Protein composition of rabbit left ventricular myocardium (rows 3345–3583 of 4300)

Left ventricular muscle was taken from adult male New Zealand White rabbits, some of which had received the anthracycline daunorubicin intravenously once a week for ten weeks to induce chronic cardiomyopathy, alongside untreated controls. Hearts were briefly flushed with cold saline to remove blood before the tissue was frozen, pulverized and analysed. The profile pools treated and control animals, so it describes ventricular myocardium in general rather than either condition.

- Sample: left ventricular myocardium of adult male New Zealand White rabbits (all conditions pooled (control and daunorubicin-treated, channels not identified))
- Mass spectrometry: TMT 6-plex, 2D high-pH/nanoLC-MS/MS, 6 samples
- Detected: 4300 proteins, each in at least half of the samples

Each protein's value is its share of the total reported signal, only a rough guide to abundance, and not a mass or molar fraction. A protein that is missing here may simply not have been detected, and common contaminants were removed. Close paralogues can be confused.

- JMJD7 JmjC domain-containing protein [A0A5F9CL59]  20 ppm
- LEMD3 LEM domain containing 3 [U3KNB9]  20 ppm
- ZFPL1 Zinc finger protein-like 1 [G1SE46]  20 ppm
- FBXO30 Protein-tyrosine-phosphatase [A0A5F9DC89]  20 ppm
- PTPN1 Tyrosine-protein phosphatase non-receptor type [U3KM97]  20 ppm
- TIMMDC1 Translocase of inner mitochondrial membrane domain containing 1 [G1SXC3]  20 ppm
- RBBP4 RB binding protein 4, chromatin remodeling factor [G1SEE0]  20 ppm
- G1TC44 Peptidyl-prolyl cis-trans isomerase  20 ppm
- PNMT Phenylethanolamine N-methyltransferase [G1TT82]  20 ppm
- G1U516 RPOL4c domain-containing protein  19 ppm
- CYBRD1 Cytochrome b reductase 1 [G1T863]  19 ppm
- ATG16L1 Autophagy related 16 like 1 [A0A5F9CD51]  19 ppm
- CCN2 Cellular communication network factor 2 [G1SIE6]  19 ppm
- G1T045 Tumor necrosis factor alpha-induced protein 8  19 ppm
- G1SIF7 DDB1- and CUL4-associated factor 11  19 ppm
- G1SZ78 Retinal rod rhodopsin-sensitive cGMP 3,5-cyclic phosphodiesterase subunit delta  19 ppm
- G1TQW1 TUG-UBL1 domain-containing protein  19 ppm
- ASPA Aspartoacylase [G1SPT6]  19 ppm
- CRLF3 Cytokine receptor like factor 3 [A0A5F9D4S3]  19 ppm
- G1SDD7 Amino_oxidase domain-containing protein  19 ppm
- POLR3B DNA-directed RNA polymerase subunit beta [A0A5F9CGW9]  19 ppm
- RAB24 RAB24, member RAS oncogene family [G1TK72]  19 ppm
- HYI Putative hydroxypyruvate isomerase [G1TFC9]  19 ppm
- AKAP8L A-kinase anchoring protein 8 like [G1T194]  19 ppm
- CTSC Cathepsin C [A0A5F9DHB5]  19 ppm
- YES1 Tyrosine-protein kinase [G1SPV2]  19 ppm
- TRIAP1 TP53 regulated inhibitor of apoptosis 1 [G1SY27]  19 ppm
- MRM3 Mitochondrial rRNA methyltransferase 3 [G1SH27]  19 ppm
- NUP54 Nucleoporin 54 [A0A5F9C1A4]  19 ppm
- CTSV Cathepsin V [G1SV24]  19 ppm
- AP3M1 AP-3 complex subunit mu-1 [G1SY85]  19 ppm
- G1SWZ1 Nudix hydrolase domain-containing protein  19 ppm
- HSPA13 Heat shock 70 kDa protein 13 [A0A5F9DR57]  19 ppm
- UBE2L6 Ubiquitin conjugating enzyme E2 L6 [G1TUN6]  19 ppm
- HGSNAT Heparan-alpha-glucosaminide N-acetyltransferase [G1SUG4]  19 ppm
- CAMK2A Calcium/calmodulin-dependent protein kinase [A0A5F9CGM6]  19 ppm
- NHERF1 Na(+)/H(+) exchange regulatory cofactor NHE-RF1 [Q28619]  19 ppm
- FNBP1L Formin-binding protein 1-like [A0A5F9CBT8]  19 ppm
- VMA21 Vacuolar ATPase assembly integral membrane protein VMA21 [G1T8X9]  19 ppm
- MKRN2 Probable E3 ubiquitin-protein ligase makorin-2 [A0A5F9CFM3]  19 ppm
- SKIV2L Ski2 like RNA helicase [A0A5F9DK72]  19 ppm
- U3KPF9 Microtubule associated scaffold protein 2  19 ppm
- TAP1 Transporter 1, ATP binding cassette subfamily B member [G1SGW1]  19 ppm
- G1THP0 Purkinje cell protein 4 like 1  19 ppm
- A0A5F9DFH3 Protein-serine/threonine phosphatase  19 ppm
- KIFBP KIF-binding protein [A0A5F9D285]  19 ppm
- LRBA LPS responsive beige-like anchor protein [G1U7L3]  19 ppm
- REEP3 Receptor expression-enhancing protein [A0A5F9DJN0]  19 ppm
- EIF4EBP2 Eukaryotic translation initiation factor 4E binding protein 2 [G1SJT0]  19 ppm
- GAB1 GRB2 associated binding protein 1 [G1TLU9]  18 ppm
- SGTB Small glutamine rich tetratricopeptide repeat containing beta [G1SX57]  18 ppm
- FILIP1L Filamin A interacting protein 1 like [G1TWK0]  18 ppm
- CTIF Cap binding complex dependent translation initiation factor [G1TM66]  18 ppm
- KLC4 Kinesin light chain [A0A5F9CK08]  18 ppm
- NFKB2 Nuclear factor kappa B subunit 2 [G1SPK2]  18 ppm
- PAFAH2 Platelet-activating factor acetylhydrolase [A0A5F9CEB1]  18 ppm
- HIKESHI Protein Hikeshi [G1T4R0]  18 ppm
- NCALD Neurocalcin delta [G1TKJ4]  18 ppm
- PEF1 Penta-EF-hand domain containing 1 [G1SPK0]  18 ppm
- A0A5F9DRN2 Anoctamin  18 ppm
- DAAM1 Dishevelled associated activator of morphogenesis 1 [A0A5F9DEZ5]  18 ppm
- SGCE Epsilon-sarcoglycan [A0A5F9CE34]  18 ppm
- ADAM9 ADAM metallopeptidase domain 9 [A0A5F9CFQ7]  18 ppm
- PCSK1N Proprotein convertase subtilisin/kexin type 1 inhibitor [G1SWD0]  18 ppm
- HSD11B1 11-beta-hydroxysteroid dehydrogenase 1 [Q7M3I4]  18 ppm
- PTPN12 Tyrosine-protein phosphatase non-receptor type 12 [G1SGY2]  18 ppm
- EML3 EMAP like 3 [G1TTJ4]  18 ppm
- IFIT5 TPR_REGION domain-containing protein [A0A5F9DTX9]  18 ppm
- QKI QKI, KH domain containing RNA binding [A0A5F9C4E6]  18 ppm
- HSDL1 Hydroxysteroid dehydrogenase like 1 [G1T8E7]  18 ppm
- VPS11 Vacuolar protein sorting-associated protein 11 homolog [G1TGY9]  18 ppm
- S100A12 Protein S100-A12 [O77791]  18 ppm
- ARSA Arylsulfatase A [G1SUZ7]  18 ppm
- ATP6V1G2 V-type proton ATPase subunit G [G1U1Y9]  18 ppm
- NT5DC3 5-nucleotidase domain containing 3 [G1TBA4]  18 ppm
- USP19 Ubiquitin specific peptidase 19 [A0A5F9D7V2]  18 ppm
- VIPAS39 Spermatogenesis-defective protein 39 homolog [A0A5F9DG06]  18 ppm
- G1SLP3 RNA-binding protein with serine-rich domain 1  18 ppm
- LGALSL Galectin [G1T6F6]  18 ppm
- NUBPL Nucleotide binding protein like [A0A5F9CQ24]  18 ppm
- RLA-DR-alpha Integral membrane protein [Q30847]  18 ppm
- GNB3 G protein subunit beta 3 [G1T4D5]  18 ppm
- RDH13 Retinol dehydrogenase 13 [G1TI19]  18 ppm
- CUEDC2 CUE domain containing 2 [G1TX14]  18 ppm
- CD14 Monocyte differentiation antigen CD14 [Q28680]  18 ppm
- FITM1 Fat storage inducing transmembrane protein 1 [G1TSE2]  18 ppm
- A0A5F9C189 HIG1 domain-containing protein  18 ppm
- G1SE01 Exocyst complex component 5  18 ppm
- ABI3 ABI family member 3 [G1TBE8]  18 ppm
- MST1 Macrophage stimulating 1 [G1SMZ3]  18 ppm
- RAPGEF1 Rap guanine nucleotide exchange factor 1 [G1SCW1]  18 ppm
- DMXL2 Dmx like 2 [A0A5F9CU12]  18 ppm
- CTNNBL1 Catenin beta like 1 [G1SSH0]  18 ppm
- STAB1 Stabilin 1 [G1U985]  18 ppm
- TCOF1 Treacle ribosome biogenesis factor 1 [A0A5F9D092]  18 ppm
- CHCHD5 Coiled-coil-helix-coiled-coil-helix domain containing 5 [A0A5F9CZB3]  17 ppm
- NIPSNAP1 Nipsnap homolog 1 [G1SL42]  17 ppm
- FRMD5 FERM domain containing 5 [A0A5F9CW69]  17 ppm
- P01693 Ig kappa chain V region 3368  17 ppm
- A0A5F9DBN8 Reverse transcriptase domain-containing protein  17 ppm
- ANKS1A Ankyrin repeat and sterile alpha motif domain containing 1A [A0A5F9CLT8]  17 ppm
- UBE2J1 Ubiquitin conjugating enzyme E2 J1 [G1SNL4]  17 ppm
- GGA3 Golgi associated, gamma adaptin ear containing, ARF binding protein 3 [G1SRF9]  17 ppm
- A0A5F9CXW7 Axin interactor, dorsalization associated  17 ppm
- BNIP3L BCL2 interacting protein 3 like [G1SZI1]  17 ppm
- M6PR Mannose-6-phosphate receptor, cation dependent [G1TEI1]  17 ppm
- CIAO1 Probable cytosolic iron-sulfur protein assembly protein CIAO1 [G1SFJ9]  17 ppm
- SOD3 Extracellular superoxide dismutase [Cu-Zn] [P41975]  17 ppm
- TRAF6 TNF receptor-associated factor [U3KNH2]  17 ppm
- GIT1 GIT ArfGAP 1 [A0A5F9C4V3]  17 ppm
- A0A5F9DNU2 AHNAK nucleoprotein  17 ppm
- GATAD2A GATA zinc finger domain containing 2A [G1TDV4]  17 ppm
- TTC32 Tetratricopeptide repeat domain 32 [G1SKA4]  17 ppm
- TOP3B DNA topoisomerase [G1T303]  17 ppm
- COMMD1 COMM domain-containing protein 1 [G1SEQ7]  17 ppm
- QSOX1 Sulfhydryl oxidase [A0A5F9DB70]  17 ppm
- TMED3 Transmembrane p24 trafficking protein 3 [G1TJ80]  17 ppm
- ATG5 Autophagy protein 5 [G1T589]  17 ppm
- TTC27 Tetratricopeptide repeat domain 27 [G1SXI1]  17 ppm
- RAB22A RAB22A, member RAS oncogene family [G1SLR6]  17 ppm
- COMMD5 COMM domain-containing protein 5 [G1SR33]  17 ppm
- MON2 Protein MON2 homolog [A0A5F9DHI0]  17 ppm
- P06140 RLA class I histocompatibility antigen, alpha chain 19-1  17 ppm
- G1SH81 NAC-A/B domain-containing protein  17 ppm
- NUP214 Nucleoporin 214 [A0A5F9D8Q6]  17 ppm
- GNPAT Dihydroxyacetone phosphate acyltransferase [G1SPE9]  17 ppm
- TMX4 Thioredoxin related transmembrane protein 4 [G1SSV0]  17 ppm
- REXO2 RNA exonuclease 2 [G1SLF5]  17 ppm
- G1T2R7 Formin like 1  17 ppm
- IFI44L Interferon induced protein 44 like [A0A5F9D1Y3]  17 ppm
- SMYD5 SMYD family member 5 [G1SHI5]  17 ppm
- HSPBP1 HSPA (Hsp70) binding protein 1 [G1TJR5]  17 ppm
- BRCC3 Lys-63-specific deubiquitinase [G1TVR9]  17 ppm
- TRMT11 tRNA methyltransferase 11 homolog [A0A5F9DJC9]  17 ppm
- G1SW47 Tetratricopeptide repeat protein 7B  17 ppm
- RDH10 Retinol dehydrogenase 10 [A0A5F9CXJ7]  16 ppm
- CYBB Cytochrome b-245 beta chain [G1TE14]  16 ppm
- PRPF6 PRP6 homolog [G1T6T8]  16 ppm
- ATP6V0C V-type proton ATPase proteolipid subunit [G1SSE2]  16 ppm
- CRYBG3 Crystallin beta-gamma domain containing 3 [G1U3M6]  16 ppm
- G1U5D4 Pseudouridine synthase 1  16 ppm
- MOCS2 Uncharacterized protein [G1TZ14]  16 ppm
- RENBP GlcNAc 2-epimerase [G1U2M5]  16 ppm
- TARS3 Threonyl-tRNA synthetase [G1SZW3]  16 ppm
- NUP58 Nucleoporin 58 [A0A5F9DLU0]  16 ppm
- ISLR Immunoglobulin superfamily containing leucine rich repeat [G1TY46]  16 ppm
- URI1 URI1 prefoldin like chaperone [G1T8N3]  16 ppm
- SMC4 Structural maintenance of chromosomes protein 4 [A0A5F9CRH3]  16 ppm
- FBXO21 F-box protein 21 [G1T7Y2]  16 ppm
- RAB27A Small monomeric GTPase [G1ST33]  16 ppm
- G1SGX2 28S ribosomal protein S18-2, mitochondrial  16 ppm
- CNOT1 CCR4-NOT transcription complex subunit 1 [G1SRZ8]  16 ppm
- NUDT1 Nudix hydrolase 1 [G1SWU3]  16 ppm
- RAB4A Ras-related protein Rab-4 [G1SRS3]  16 ppm
- TRAPPC1 Trafficking protein particle complex subunit [G1TDG9]  16 ppm
- AARS2 Alanine--tRNA ligase [G1TSK4]  16 ppm
- CWC27 CWC27 spliceosome associated cyclophilin [A0A5F9DS19]  16 ppm
- SERPINB10 Serpin family B member 10 [G1STT3]  16 ppm
- PLA2G7 Platelet-activating factor acetylhydrolase [G1SE06]  16 ppm
- A0A5F9DBH6 Proteasome assembly chaperone 3  16 ppm
- G1SW32 RNA helicase  16 ppm
- NECAP2 NECAP endocytosis associated 2 [G1TQV4]  16 ppm
- FRMD6 Guanine nucleotide-binding protein subunit gamma [G1T7V6]  16 ppm
- NUP107 Nuclear pore complex protein [G1T069]  16 ppm
- AMPD2 AMP deaminase [G1TQJ4]  16 ppm
- ITGA3 Integrin subunit alpha 3 [A0A5F9DQN3]  16 ppm
- COG7 Component of oligomeric Golgi complex 7 [G1SV40]  16 ppm
- MYORG Myogenesis regulating glycosidase (putative) [G1SMH1]  16 ppm
- GRAP2 GRB2 related adaptor protein 2 [G1T2Y0]  16 ppm
- RPS6KB1 Ribosomal protein S6 kinase beta-1 [P67998]  16 ppm
- RASIP1 Ras interacting protein 1 [G1TN67]  16 ppm
- VPS26C VPS26 endosomal protein sorting factor C [A0A5F9DH27]  16 ppm
- FARP1 FERM, ARH/RhoGEF and pleckstrin domain protein 1 [A0A5F9DSI6]  16 ppm
- A0A5F9D1T0 Clat_adaptor_s domain-containing protein  16 ppm
- SRXN1 Sulfiredoxin [G1TWX9]  16 ppm
- TIA1 TIA1 cytotoxic granule associated RNA binding protein [A0A5F9DKT5]  16 ppm
- UAP1 UDP-N-acetylglucosamine pyrophosphorylase 1 [A0A5F9CNG0]  16 ppm
- PTPRM Protein-tyrosine-phosphatase [G1TB02]  16 ppm
- A0A5F9C592 WH2 domain-containing protein  16 ppm
- NAGLU N-acetyl-alpha-glucosaminidase [G1SDL3]  15 ppm
- KIF3B Kinesin-like protein [G1TW45]  15 ppm
- TCERG1 Transcription elongation regulator 1 [A0A5F9CLG3]  15 ppm
- TUBG1 Tubulin gamma chain [G1SFQ7]  15 ppm
- NUDT15 Nudix hydrolase 15 [A0A5F9DJ02]  15 ppm
- U3KPB2 Signal peptidase complex subunit 3  15 ppm
- HK2 Hexokinase [A0A5F9DVU2]  15 ppm
- G1SN22 CD2-associated protein  15 ppm
- CRABP2 Cellular retinoic acid binding protein 2 [G1SSL3]  15 ppm
- S100A8 Protein S100 [G1SXG6]  15 ppm
- DAB1 DAB adaptor protein 1 [A0A5F9D2R0]  15 ppm
- WASHC4 WASH complex subunit 4 [G1SN27]  15 ppm
- SPART Spartin [G1TEC6]  15 ppm
- CSTF2 Cleavage stimulation factor subunit 2 [G1SZC5]  15 ppm
- NOS3 Nitric oxide synthase [D7RVB4]  15 ppm
- A0A5F9C5T2 Ring finger protein 123  15 ppm
- CYBC1 Essential for reactive oxygen species protein [G1U120]  15 ppm
- DKK3 Dickkopf WNT signaling pathway inhibitor 3 [G1SMM4]  15 ppm
- G1TR44 Integrin_alpha2 domain-containing protein  15 ppm
- DPYSL5 Dihydropyrimidinase like 5 [A0A5F9C3B6]  15 ppm
- COBLL1 Cordon-bleu WH2 repeat protein like 1 [A0A5F9D6W5]  15 ppm
- CHMP4A Charged multivesicular body protein 4A [G1SIL1]  15 ppm
- TNPO3 Transportin 3 [A0A5F9DJZ1]  15 ppm
- POLR2M RNA polymerase II subunit M [A0A5F9CP01]  15 ppm
- EPN3 Epsin 3 [G1SI58]  15 ppm
- TEAD4 Tetraspanin [A0A5F9CM11]  15 ppm
- NXF1 Nuclear RNA export factor 1 [G1SXP8]  15 ppm
- SMCHD1 Structural maintenance of chromosomes flexible hinge domain containing 1 [A0A5F9D6K4]  15 ppm
- C1orf50 Chromosome 1 open reading frame 50 [G1TZE5]  15 ppm
- FUS FUS RNA binding protein [G1TV19]  15 ppm
- A0A5F9C7Z2 Signal recognition particle 19 kDa protein  15 ppm
- CAPN5 Calpain 5 [G1U496]  15 ppm
- GGA2 Glutamyl-tRNA synthetase [G1SV59]  15 ppm
- SCAF8 SR-related CTD associated factor 8 [A0A5F9CR82]  15 ppm
- ATP6AP1 V-type proton ATPase subunit S1 [G1TE37]  15 ppm
- CENPV Centromere protein V [G1U0Z7]  15 ppm
- CDK18 Cyclin dependent kinase 18 [G1SXL4]  15 ppm
- CERS4 Ceramide synthase 4 [A0A5F9DSR0]  15 ppm
- YIPF6 Protein YIPF [G1T7J9]  15 ppm
- GPC4 Glypican 4 [A0A5F9C113]  15 ppm
- DNER Delta/notch like EGF repeat containing [G1TC78]  15 ppm
- G1T8S8 Alpha-mannosidase  15 ppm
- TSPAN15 Tetraspanin [G1T6I2]  15 ppm
- EXOC2 Exocyst complex component 2 [A0A5F9DVR2]  15 ppm
- GPAT3 Glycerol-3-phosphate acyltransferase 3 [G1T2K0]  15 ppm
- ASPM Calponin-homology (CH) domain-containing protein [G1T815]  15 ppm
- CPN1 Carboxypeptidase N subunit 1 [G1SH58]  15 ppm
- NAA25 N(alpha)-acetyltransferase 25, NatB auxiliary subunit [A0A5F9D4G5]  15 ppm
- G1TAY2 Thioredoxin domain-containing protein  15 ppm
- TOM1L1 Target of myb1 like 1 membrane trafficking protein [A0A5F9CM90]  14 ppm
- IFIT2 Interferon induced protein with tetratricopeptide repeats 2 [G1TXK4]  14 ppm
- NUP88 Nucleoporin 88 [G1SMJ0]  14 ppm
- GNAI3 G protein subunit alpha i3 [G1SP68]  14 ppm
- NMI N-myc and STAT interactor [G1SEI4]  14 ppm
- CCN1 Cellular communication network factor 1 [G1SKP1]  14 ppm
- STX18 Syntaxin 18 [G1SUE6]  14 ppm
- RBBP9 RB binding protein 9, serine hydrolase [G1T8N7]  14 ppm
- G1U8G0 IRG-type G domain-containing protein  14 ppm
- LAMA3 Laminin subunit alpha 3 [A0A5F9DGZ2]  14 ppm
- G1TWC2 non-specific serine/threonine protein kinase  14 ppm